## Protein content of cultured human U2OS osteosarcoma cells [1-384 of 3072]

Whole-cell protein extracts of the human osteosarcoma line U2OS were analysed by shotgun mass spectrometry. The material combines control cells with cells depleted of PIP4K2A, PIP4K2B or both. These phosphatidylinositol-5-phosphate 4-kinases phosphorylate phosphatidylinositol 5-phosphate to make PtdIns(4,5)P2 and have been linked to growth, metabolism and genome maintenance.

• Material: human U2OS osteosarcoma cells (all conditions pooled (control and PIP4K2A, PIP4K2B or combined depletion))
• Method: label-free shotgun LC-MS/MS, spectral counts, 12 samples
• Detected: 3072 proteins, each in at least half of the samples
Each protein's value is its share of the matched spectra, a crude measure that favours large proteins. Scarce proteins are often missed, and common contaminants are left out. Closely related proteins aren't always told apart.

Rank,Symbol,Protein name,Amount (%)
1,PLEC,Plectin,1.3
2,AHNAK,Neuroblast differentiation-associated protein AHNAK,1.2
3,ACTB,"Actin, cytoplasmic 1",0.88
4,HSP90AB1,Heat shock protein HSP 90-beta,0.76
5,MYH9,Myosin-9,0.72
6,TUBB,Tubulin beta chain,0.6
7,FLNA,Filamin-A,0.59
8,VIM,Vimentin,0.54
9,FLNB,Filamin-B,0.51
10,HSPA8,Heat shock cognate 71 kDa protein,0.47
11,FASN,Fatty acid synthase,0.46
12,TUBA1B,Tubulin alpha-1B chain,0.46
13,DYNC1H1,Cytoplasmic dynein 1 heavy chain 1,0.45
14,PRKDC,DNA-dependent protein kinase catalytic subunit,0.44
15,PKM,Pyruvate kinase PKM,0.44
16,ENO1,Alpha-enolase,0.43
17,GAPDH,Glyceraldehyde-3-phosphate dehydrogenase,0.43
18,ACTN1,Alpha-actinin-1,0.41
19,EEF1A1,Elongation factor 1-alpha 1,0.41
20,CLTC,Clathrin heavy chain 1,0.39
21,ANXA2,Annexin A2,0.38
22,SPTBN1,"Spectrin beta chain, non-erythrocytic 1",0.37
23,TLN1,Talin-1,0.36
24,H4C1,Histone H4,0.34
25,SPTAN1,"Spectrin alpha chain, non-erythrocytic 1",0.34
26,EEF2,Elongation factor 2,0.33
27,HSPD1,"60 kDa heat shock protein, mitochondrial",0.32
28,VCP,Transitional endoplasmic reticulum ATPase,0.28
29,HSPA5,Endoplasmic reticulum chaperone BiP,0.27
30,P4HB,Protein disulfide-isomerase,0.26
31,LRPPRC,"Leucine-rich PPR motif-containing protein, mitochondrial",0.25
32,IQGAP1,Ras GTPase-activating-like protein IQGAP1,0.25
33,HSP90AA1,Heat shock protein HSP 90-alpha,0.23
34,ACTN4,Alpha-actinin-4,0.22
35,PPIA,Peptidyl-prolyl cis-trans isomerase A,0.21
36,LMNA,Prelamin-A/C,0.21
37,XRCC6,X-ray repair cross-complementing protein 6,0.21
38,UBA1,Ubiquitin-like modifier-activating enzyme 1,0.21
39,SNRNP200,U5 small nuclear ribonucleoprotein 200 kDa helicase,0.21
40,HSP90B1,Endoplasmin,0.21
41,G6PD,Glucose-6-phosphate 1-dehydrogenase,0.2
42,HSPA4,Heat shock 70 kDa protein 4,0.2
43,MTHFD1,"C-1-tetrahydrofolate synthase, cytoplasmic",0.2
44,HNRNPK,Heterogeneous nuclear ribonucleoprotein K,0.2
45,CCT5,T-complex protein 1 subunit epsilon,0.2
46,GANAB,Neutral alpha-glucosidase AB,0.2
47,MSN,Moesin,0.19
48,PDIA3,Protein disulfide-isomerase A3,0.19
49,KRT8,"Keratin, type II cytoskeletal 8",0.19
50,DHX9,ATP-dependent RNA helicase A,0.19
51,HSPA1A,Heat shock 70 kDa protein 1A,0.19
52,LDHA,L-lactate dehydrogenase A chain,0.18
53,GDI2,Rab GDP dissociation inhibitor beta,0.18
54,H2BC5,Histone H2B type 1-D,0.18
55,CCT3,T-complex protein 1 subunit gamma,0.18
56,FKBP4,Peptidyl-prolyl cis-trans isomerase FKBP4,0.18
57,ACLY,ATP-citrate synthase,0.18
58,TOP2A,DNA topoisomerase 2-alpha,0.18
59,EIF4A1,Eukaryotic initiation factor 4A-I,0.17
60,CCT2,T-complex protein 1 subunit beta,0.17
61,ATP5F1B,"ATP synthase F(1) complex subunit beta, mitochondrial",0.17
62,XRCC5,X-ray repair cross-complementing protein 5,0.17
63,GCN1,Stalled ribosome sensor GCN1,0.17
64,STIP1,Stress-induced-phosphoprotein 1,0.17
65,EPRS1,Bifunctional glutamate/proline--tRNA ligase,0.17
66,VCL,Vinculin,0.17
67,ALDOA,Fructose-bisphosphate aldolase A,0.17
68,SERPINH1,Serpin H1,0.17
69,HNRNPA2B1,Heterogeneous nuclear ribonucleoproteins A2/B1,0.17
70,PGK1,Phosphoglycerate kinase 1,0.16
71,CSE1L,Exportin-2,0.16
72,HSPA9,"Stress-70 protein, mitochondrial",0.16
73,CCT8,T-complex protein 1 subunit theta,0.16
74,ANXA5,Annexin A5,0.16
75,PARP1,Poly [ADP-ribose] polymerase 1,0.16
76,IARS1,"Isoleucine--tRNA ligase, cytoplasmic",0.16
77,PSMD2,26S proteasome non-ATPase regulatory subunit 2,0.16
78,PRDX1,Peroxiredoxin-1,0.16
79,TPI1,Triosephosphate isomerase,0.16
80,MAP4,Microtubule-associated protein 4,0.16
81,CAD,Multifunctional protein CAD,0.15
82,XPO1,Exportin-1,0.15
83,VARS1,Valine--tRNA ligase,0.15
84,ATP5F1A,"ATP synthase F(1) complex subunit alpha, mitochondrial",0.15
85,DDB1,DNA damage-binding protein 1,0.15
86,ANXA1,Annexin A1,0.15
87,CCT7,T-complex protein 1 subunit eta,0.15
88,YWHAE,14-3-3 protein epsilon,0.15
89,DDX5,Probable ATP-dependent RNA helicase DDX5,0.15
90,NCL,Nucleolin,0.14
91,PRPF8,Pre-mRNA-processing-splicing factor 8,0.14
92,CALR,Calreticulin,0.14
93,KRT18,"Keratin, type I cytoskeletal 18",0.14
94,ANXA6,Annexin A6,0.14
95,HNRNPM,Heterogeneous nuclear ribonucleoprotein M,0.14
96,TKT,Transketolase,0.14
97,EEF1G,Elongation factor 1-gamma,0.14
98,LDHB,L-lactate dehydrogenase B chain,0.14
99,TCP1,T-complex protein 1 subunit alpha,0.14
100,PABPC1,Polyadenylate-binding protein 1,0.14
101,ATIC,Bifunctional purine biosynthesis protein ATIC,0.14
102,DDX21,Nucleolar RNA helicase 2,0.13
103,KPNB1,Importin subunit beta-1,0.13
104,LMNB1,Lamin-B1,0.13
105,GARS1,Glycine--tRNA ligase,0.13
106,MAP1B,Microtubule-associated protein 1B,0.13
107,EIF3A,Eukaryotic translation initiation factor 3 subunit A,0.13
108,RPS3,Small ribosomal subunit protein uS3,0.13
109,GSTP1,Glutathione S-transferase P,0.13
110,NASP,Nuclear autoantigenic sperm protein,0.13
111,HSPB1,Heat shock protein beta-1,0.13
112,HNRNPU,Heterogeneous nuclear ribonucleoprotein U,0.13
113,HADHA,"Trifunctional enzyme subunit alpha, mitochondrial",0.13
114,HSPH1,Heat shock protein 105 kDa,0.12
115,GPI,Glucose-6-phosphate isomerase,0.12
116,TARS1,"Threonine--tRNA ligase 1, cytoplasmic",0.12
117,CCT6A,T-complex protein 1 subunit zeta,0.12
118,CCT4,T-complex protein 1 subunit delta,0.12
119,IMPDH2,Inosine-5'-monophosphate dehydrogenase 2,0.12
120,H2AC7,Histone H2A type 1-D,0.12
121,DDX3X,ATP-dependent RNA helicase DDX3X,0.12
122,RPN1,Dolichyl-diphosphooligosaccharide--protein glycosyltransferase subunit 1,0.12
123,EIF4G1,Eukaryotic translation initiation factor 4 gamma 1,0.12
124,ILF3,Interleukin enhancer-binding factor 3,0.12
125,PAICS,Bifunctional phosphoribosylaminoimidazole carboxylase/phosphoribosylaminoimidazole succinocarboxamide synthetase,0.12
126,RACK1,Small ribosomal subunit protein RACK1,0.12
127,PSMC2,26S proteasome regulatory subunit 7,0.12
128,DDX17,Probable ATP-dependent RNA helicase DDX17,0.12
129,AHCY,Adenosylhomocysteinase,0.12
130,AP2B1,AP-2 complex subunit beta,0.12
131,CFL1,Cofilin-1,0.12
132,PFN1,Profilin-1,0.12
133,RPL4,Large ribosomal subunit protein uL4,0.12
134,PPIB,Peptidyl-prolyl cis-trans isomerase B,0.12
135,SYNCRIP,Heterogeneous nuclear ribonucleoprotein Q,0.12
136,SUPT16H,FACT complex subunit SPT16,0.11
137,IPO5,Importin-5,0.11
138,MATR3,Matrin-3,0.11
139,CANX,Calnexin,0.11
140,AARS1,"Alanine--tRNA ligase, cytoplasmic",0.11
141,PPP2R1A,Serine/threonine-protein phosphatase 2A 65 kDa regulatory subunit A alpha isoform,0.11
142,SND1,Staphylococcal nuclease domain-containing protein 1,0.11
143,EIF3B,Eukaryotic translation initiation factor 3 subunit B,0.11
144,QARS1,Glutamine--tRNA ligase,0.11
145,DDX39B,Spliceosome RNA helicase DDX39B,0.11
146,MVP,Major vault protein,0.11
147,RARS1,"Arginine--tRNA ligase, cytoplasmic",0.11
148,NONO,Non-POU domain-containing octamer-binding protein,0.11
149,DDX1,ATP-dependent RNA helicase DDX1,0.11
150,PTBP1,Polypyrimidine tract-binding protein 1,0.11
151,HUWE1,E3 ubiquitin-protein ligase HUWE1,0.11
152,SF3B3,Splicing factor 3B subunit 3,0.11
153,MCM7,DNA replication licensing factor MCM7,0.11
154,YARS1,"Tyrosine--tRNA ligase, cytoplasmic",0.11
155,TAGLN2,Transgelin-2,0.11
156,ESYT1,Extended synaptotagmin-1,0.11
157,PSMC3,26S proteasome regulatory subunit 6A,0.11
158,PPA1,Inorganic pyrophosphatase,0.11
159,SHMT2,"Serine hydroxymethyltransferase, mitochondrial",0.11
160,TFRC,Transferrin receptor protein 1,0.1
161,LARS1,"Leucine--tRNA ligase, cytoplasmic",0.1
162,KTN1,Kinectin,0.1
163,NPM1,Nucleophosmin,0.1
164,SF3B1,Splicing factor 3B subunit 1,0.1
165,HNRNPR,Heterogeneous nuclear ribonucleoprotein R,0.1
166,IPO7,Importin-7,0.1
167,NCAPD2,Condensin complex subunit 1,0.1
168,CKAP4,Cytoskeleton-associated protein 4,0.1
169,GFPT1,Glutamine--fructose-6-phosphate aminotransferase [isomerizing] 1,0.1
170,SFPQ,"Splicing factor, proline- and glutamine-rich",0.1
171,HNRNPA1,Heterogeneous nuclear ribonucleoprotein A1,0.1
172,TRIM28,Transcription intermediary factor 1-beta,0.1
173,TPM2,Tropomyosin beta chain,0.1
174,MDH2,"Malate dehydrogenase, mitochondrial",0.1
175,CDK1,Cyclin-dependent kinase 1,0.1
176,EZR,Ezrin,0.1
177,DARS1,"Aspartate--tRNA ligase, cytoplasmic",0.1
178,MYH10,Myosin-10,0.1
179,SF3A1,Splicing factor 3A subunit 1,0.1
180,NME2,Nucleoside diphosphate kinase B,0.099
181,RAN,GTP-binding nuclear protein Ran,0.099
182,PDIA6,Protein disulfide-isomerase A6,0.099
183,G3BP1,Ras GTPase-activating protein-binding protein 1,0.098
184,COPA,Coatomer subunit alpha,0.097
185,RRBP1,Ribosome-binding protein 1,0.097
186,HK1,Hexokinase-1,0.097
187,CALM1,Calmodulin-1,0.097
188,GART,Trifunctional purine biosynthetic protein adenosine-3,0.096
189,HSPE1,"10 kDa heat shock protein, mitochondrial",0.096
190,PRMT1,Protein arginine N-methyltransferase 1,0.096
191,KPNA2,Importin subunit alpha-1,0.096
192,EFTUD2,116 kDa U5 small nuclear ribonucleoprotein component,0.096
193,GOT2,"Aspartate aminotransferase, mitochondrial",0.095
194,WDR1,WD repeat-containing protein 1,0.095
195,NPEPPS,Puromycin-sensitive aminopeptidase,0.095
196,ASNS,Asparagine synthetase [glutamine-hydrolyzing],0.095
197,RPSA,Small ribosomal subunit protein uS2,0.094
198,VDAC1,Non-selective voltage-gated ion channel VDAC1,0.094
199,HDLBP,Vigilin,0.094
200,MCM3,DNA replication licensing factor MCM3,0.094
201,ACO2,"Aconitate hydratase, mitochondrial",0.093
202,KHSRP,Far upstream element-binding protein 2,0.093
203,PRDX6,Peroxiredoxin-6,0.093
204,PCBP1,Poly(rC)-binding protein 1,0.093
205,EIF3L,Eukaryotic translation initiation factor 3 subunit L,0.093
206,EIF3C,Eukaryotic translation initiation factor 3 subunit C,0.093
207,EIF5B,Eukaryotic translation initiation factor 5B,0.093
208,EIF5A,Eukaryotic translation initiation factor 5A-1,0.092
209,FUBP1,Far upstream element-binding protein 1,0.092
210,UGGT1,UDP-glucose:glycoprotein glucosyltransferase 1,0.092
211,RANGAP1,Ran GTPase-activating protein 1,0.092
212,ILF2,Interleukin enhancer-binding factor 2,0.091
213,PA2G4,Proliferation-associated protein 2G4,0.09
214,MCM4,DNA replication licensing factor MCM4,0.09
215,SRSF1,Serine/arginine-rich splicing factor 1,0.09
216,HNRNPH1,Heterogeneous nuclear ribonucleoprotein H,0.09
217,CAND1,Cullin-associated NEDD8-dissociated protein 1,0.09
218,HYOU1,Hypoxia up-regulated protein 1,0.09
219,EIF4G2,Eukaryotic translation initiation factor 4 gamma 2,0.09
220,PSMD1,26S proteasome non-ATPase regulatory subunit 1,0.089
221,PDIA4,Protein disulfide-isomerase A4,0.089
222,RPL7A,Large ribosomal subunit protein eL8,0.089
223,NAP1L1,Nucleosome assembly protein 1-like 1,0.089
224,MKI67,Proliferation marker protein Ki-67,0.088
225,FDXR,"NADPH:adrenodoxin oxidoreductase, mitochondrial",0.088
226,TPR,Nucleoprotein TPR,0.087
227,RPLP2,Large ribosomal subunit protein P2,0.087
228,EPB41L2,Band 4.1-like protein 2,0.087
229,KIF5B,Kinesin-1 heavy chain,0.087
230,DPYSL2,Dihydropyrimidinase-related protein 2,0.087
231,NAMPT,Nicotinamide phosphoribosyltransferase,0.087
232,RPLP0,Large ribosomal subunit protein uL10,0.087
233,MCM6,DNA replication licensing factor MCM6,0.086
234,CNDP2,Cytosolic non-specific dipeptidase,0.086
235,MYO1C,Unconventional myosin-Ic,0.086
236,TUFM,"Elongation factor Tu, mitochondrial",0.086
237,CAP1,Adenylyl cyclase-associated protein 1,0.086
238,MCM5,DNA replication licensing factor MCM5,0.085
239,PHGDH,D-3-phosphoglycerate dehydrogenase,0.085
240,PDCD6IP,Programmed cell death 6-interacting protein,0.085
241,KARS1,Lysine--tRNA ligase,0.084
242,PGD,"6-phosphogluconate dehydrogenase, decarboxylating",0.084
243,HADHB,"Trifunctional enzyme subunit beta, mitochondrial",0.084
244,FSCN1,Fascin,0.084
245,YWHAZ,14-3-3 protein zeta/delta,0.084
246,STAT1,Signal transducer and activator of transcription 1-alpha/beta,0.083
247,DHX15,ATP-dependent RNA helicase DHX15,0.083
248,PUF60,Poly(U)-binding-splicing factor PUF60,0.083
249,PGAM1,Phosphoglycerate mutase 1,0.083
250,PSMD3,26S proteasome non-ATPase regulatory subunit 3,0.083
251,GOT1,"Aspartate aminotransferase, cytoplasmic",0.083
252,RPS2,Small ribosomal subunit protein uS5,0.083
253,ACO1,Cytoplasmic aconitate hydratase,0.083
254,EIF3E,Eukaryotic translation initiation factor 3 subunit E,0.082
255,EIF2S1,Eukaryotic translation initiation factor 2 subunit 1,0.082
256,SLC25A5,ADP/ATP translocase 2,0.082
257,TNPO1,Transportin-1,0.082
258,CKAP5,Cytoskeleton-associated protein 5,0.081
259,CACYBP,Calcyclin-binding protein,0.081
260,HNRNPC,Heterogeneous nuclear ribonucleoproteins C1/C2,0.081
261,LTA4H,Leukotriene A-4 hydrolase,0.081
262,CLIC1,Chloride intracellular channel protein 1,0.081
263,RPL7,Large ribosomal subunit protein uL30,0.081
264,USP5,Ubiquitin carboxyl-terminal hydrolase 5,0.081
265,COPB2,Coatomer subunit beta',0.08
266,RPN2,Dolichyl-diphosphooligosaccharide--protein glycosyltransferase subunit 2,0.08
267,HNRNPL,Heterogeneous nuclear ribonucleoprotein L,0.08
268,CHD4,Chromodomain-helicase-DNA-binding protein 4,0.08
269,RPS3A,Small ribosomal subunit protein eS1,0.08
270,AHNAK2,Protein AHNAK2,0.079
271,RPS4X,"Small ribosomal subunit protein eS4, X isoform",0.079
272,LGALS1,Galectin-1,0.079
273,DDX18,ATP-dependent RNA helicase DDX18,0.079
274,CAPN2,Calpain-2 catalytic subunit,0.078
275,SMC2,Structural maintenance of chromosomes protein 2,0.078
276,SLC3A2,Amino acid transporter heavy chain SLC3A2,0.078
277,RPS16,Small ribosomal subunit protein uS9,0.078
278,COPG1,Coatomer subunit gamma-1,0.078
279,RPS9,Small ribosomal subunit protein uS4,0.077
280,NSUN2,RNA cytosine C(5)-methyltransferase NSUN2,0.077
281,PITPNB,Phosphatidylinositol transfer protein beta isoform,0.077
282,TYMS,Thymidylate synthase,0.077
283,PLS3,Plastin-3,0.077
284,PSMC6,26S proteasome regulatory subunit 10B,0.077
285,IPO4,Importin-4,0.077
286,XPO5,Exportin-5,0.076
287,CTPS1,CTP synthase 1,0.076
288,RTCB,RNA-splicing ligase RtcB homolog,0.076
289,RUVBL2,RuvB-like 2,0.076
290,MYBBP1A,Myb-binding protein 1A,0.076
291,PSMD11,26S proteasome non-ATPase regulatory subunit 11,0.076
292,MCM2,DNA replication licensing factor MCM2,0.076
293,COPB1,Coatomer subunit beta,0.076
294,RUVBL1,RuvB-like 1,0.075
295,RPS8,Small ribosomal subunit protein eS8,0.075
296,EHD1,EH domain-containing protein 1,0.075
297,UAP1,UDP-N-acetylhexosamine pyrophosphorylase,0.075
298,CAPZB,F-actin-capping protein subunit beta,0.075
299,SFN,14-3-3 protein sigma,0.074
300,TXNRD1,"Thioredoxin reductase 1, cytoplasmic",0.074
301,CSDE1,Cold shock domain-containing protein E1,0.074
302,RPL3,Large ribosomal subunit protein uL3,0.074
303,PRPF19,Pre-mRNA-processing factor 19,0.074
304,EEF1D,Elongation factor 1-delta,0.074
305,MAGED2,Melanoma-associated antigen D2,0.073
306,RPL17,Large ribosomal subunit protein uL22,0.073
307,EIF3M,Eukaryotic translation initiation factor 3 subunit M,0.072
308,PSMC4,26S proteasome regulatory subunit 6B,0.072
309,SF3B2,Splicing factor 3B subunit 2,0.072
310,SSB,Lupus La protein,0.072
311,NUMA1,Nuclear mitotic apparatus protein 1,0.071
312,DNM1L,Dynamin-1-like protein,0.071
313,GLS,"Glutaminase kidney isoform, mitochondrial",0.071
314,EEF1A2,Elongation factor 1-alpha 2,0.071
315,PHB1,Prohibitin 1,0.071
316,HMGB1,High mobility group protein B1,0.07
317,USP7,Ubiquitin carboxyl-terminal hydrolase 7,0.07
318,PSMC5,26S proteasome regulatory subunit 8,0.07
319,MAPRE1,Microtubule-associated protein RP/EB family member 1,0.07
320,PNP,Purine nucleoside phosphorylase,0.069
321,PPM1G,Protein phosphatase 1G,0.069
322,UPF1,Regulator of nonsense transcripts 1,0.069
323,CLIC4,Chloride intracellular channel protein 4,0.069
324,APEX1,DNA repair nuclease/redox regulator APEX1,0.069
325,SEPTIN7,Septin-7,0.068
326,MYL12A,Myosin regulatory light chain 12A,0.068
327,PRKCSH,Glucosidase 2 subunit beta,0.068
328,NOP58,Nucleolar protein 58,0.068
329,TGM2,Protein-glutamine gamma-glutamyltransferase 2,0.068
330,STRAP,Serine-threonine kinase receptor-associated protein,0.068
331,MSH2,DNA mismatch repair protein Msh2,0.068
332,ATP1A1,Sodium/potassium-transporting ATPase subunit alpha-1,0.067
333,HNRNPA3,Heterogeneous nuclear ribonucleoprotein A3,0.067
334,SMC4,Structural maintenance of chromosomes protein 4,0.067
335,PNPT1,"Polyribonucleotide nucleotidyltransferase 1, mitochondrial",0.067
336,PSMD13,26S proteasome non-ATPase regulatory subunit 13,0.067
337,PALLD,Palladin,0.067
338,DNAJA1,DnaJ homolog subfamily A member 1,0.067
339,TAGLN,Transgelin,0.066
340,MARS1,"Methionine--tRNA ligase, cytoplasmic",0.066
341,RPL5,Large ribosomal subunit protein uL18,0.066
342,LRRC59,Leucine-rich repeat-containing protein 59,0.066
343,RRM2,Ribonucleoside-diphosphate reductase subunit M2,0.066
344,H1-2,Histone H1.2,0.066
345,UGP2,UTP--glucose-1-phosphate uridylyltransferase,0.066
346,SRP72,Signal recognition particle subunit SRP72,0.066
347,RPS7,Small ribosomal subunit protein eS7,0.066
348,SEPTIN9,Septin-9,0.066
349,RSL1D1,Ribosomal L1 domain-containing protein 1,0.066
350,SMCHD1,Structural maintenance of chromosomes flexible hinge domain-containing protein 1,0.066
351,TRAP1,"Heat shock protein 75 kDa, mitochondrial",0.066
352,HNRNPDL,Heterogeneous nuclear ribonucleoprotein D-like,0.066
353,SARS1,"Serine--tRNA ligase, cytoplasmic",0.066
354,ANP32A,Acidic leucine-rich nuclear phosphoprotein 32 family member A,0.065
355,OLA1,Obg-like ATPase 1,0.065
356,RPS19,Small ribosomal subunit protein eS19,0.065
357,CAPZA1,F-actin-capping protein subunit alpha-1,0.064
358,PDCD11,Protein RRP5 homolog,0.064
359,ACTR2,Actin-related protein 2,0.064
360,MYL6,Myosin light polypeptide 6,0.064
361,VDAC2,Non-selective voltage-gated ion channel VDAC2,0.064
362,PSME2,Proteasome activator complex subunit 2,0.064
363,UQCRC2,"Cytochrome b-c1 complex subunit 2, mitochondrial",0.064
364,GMPS,GMP synthase [glutamine-hydrolyzing],0.064
365,PHB2,Prohibitin-2,0.063
366,PSMA7,Proteasome subunit alpha type-7,0.063
367,MSH6,DNA mismatch repair protein Msh6,0.063
368,AP2A1,AP-2 complex subunit alpha-1,0.063
369,EIF4A3,Eukaryotic initiation factor 4A-III,0.063
370,NARS1,"Asparagine--tRNA ligase, cytoplasmic",0.063
371,APMAP,Adipocyte plasma membrane-associated protein,0.063
372,ALDH18A1,Delta-1-pyrroline-5-carboxylate synthase,0.062
373,SRRM2,Serine/arginine repetitive matrix protein 2,0.062
374,PYGL,"Glycogen phosphorylase, liver form",0.062
375,AHSA1,Activator of 90 kDa heat shock protein ATPase homolog 1,0.062
376,RPL6,Large ribosomal subunit protein eL6,0.062
377,PSMC1,26S proteasome regulatory subunit 4,0.062
378,TUBB6,Tubulin beta-6 chain,0.062
379,ACTR3,Actin-related protein 3,0.062
380,SEPTIN2,Septin-2,0.062
381,USP14,Ubiquitin carboxyl-terminal hydrolase 14,0.061
382,PPP1CA,Serine/threonine-protein phosphatase PP1-alpha catalytic subunit,0.061
383,CARS1,"Cysteine--tRNA ligase, cytoplasmic",0.061
384,ACADVL,"Very long-chain specific acyl-CoA dehydrogenase, mitochondrial",0.061

Large scaffolds such as plectin and AHNAK lead the list, closely followed by actin, HSP90, non-muscle myosin-9, tubulin, the filamins and vimentin, with glycolytic enzymes not far below, as expected for an adherent mesenchymal-type cell line. Values are each protein's share of all spectral counts, not absolute amounts. Very long proteins yield more peptides and may rank somewhat higher than their molar abundance. The DNA repair kinase DNA-PKcs (PRKDC) and Ku70 (XRCC6) also sit among the most abundant proteins.